**At1g50450, Saccharopine dehydrogenase NADP binding domain-containing protein in Arabidopsis thaliana**

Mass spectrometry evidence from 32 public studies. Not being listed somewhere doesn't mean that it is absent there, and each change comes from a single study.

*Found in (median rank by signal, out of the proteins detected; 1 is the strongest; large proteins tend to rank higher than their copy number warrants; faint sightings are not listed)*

• leaf | no. 1300 of 2600 (7 studies, 810 to 1400)
• seedling | no. 1800 of 4500 (10 studies, middle half 1500 to 2000)
• rosette | no. 2200 of 4600 (2 studies, 1800 to 2600)
• shoot | no. 2200 of 3700 (3 studies, 1400 to 3900)
• whole plant | no. 2500 of 4600 (3 studies, 1500 to 6400)
• leaf epidermis (Arabidopsis thaliana with Fusarium graminearum) | no. 2400 of 3600 (1 study)
• leaf epidermis | no. 2500 of 3700 (1 study)
• seed | no. 5000 of 7800 (1 study)

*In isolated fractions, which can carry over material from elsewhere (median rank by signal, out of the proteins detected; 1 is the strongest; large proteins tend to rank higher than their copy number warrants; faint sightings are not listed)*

• shoot, thylakoids | no. 350 of 2600 (1 study)
• leaf, chloroplasts | no. 260 of 1400 (1 study)
• leaf, thylakoid membranes | no. 340 of 1500 (2 studies, 280 to 410)

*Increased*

• 24 h white light vs 0 h (etiolated) [whole seedlings of Arabidopsis thaliana Col-0 grown 3 days in the dark]: 3.3-fold (n=3)
• 48 h white light vs 0 h (etiolated) [whole seedlings of Arabidopsis thaliana Col-0 grown 3 days in the dark]: 4.8-fold (n=3)
• 72 h white light vs 0 h (etiolated) [whole seedlings of Arabidopsis thaliana Col-0 grown 3 days in the dark]: 6-fold (n=3)
• 96 h white light vs 0 h (etiolated) [whole seedlings of Arabidopsis thaliana Col-0 grown 3 days in the dark]: 6.4-fold (n=3)
• light-grown vs dark-grown [Arabidopsis thaliana cell suspension cultures]: 4.4-fold (n=4)

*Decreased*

• pNHP1 line vs wild type [leaves of 28-day-old Arabidopsis thaliana plants]: 1.5-fold (n=3)
• pNHP2 line vs wild type [leaves of 28-day-old Arabidopsis thaliana plants]: 1.6-fold (n=3)
• gun1-101 clpc1 double mutant (20 days) vs wild type (11 days) [seedlings of Arabidopsis thaliana Col-0]: 1.6-fold (n=3)
• 150 mM NaCl for 2 days vs untreated, in Col-0 [seedlings of Arabidopsis thaliana Col-0]: 1.9-fold (n=3)
• var1-1 mutant vs wild type, under cold stress at 12 °C [whole Arabidopsis thaliana plants]: 1.8-fold (n=3)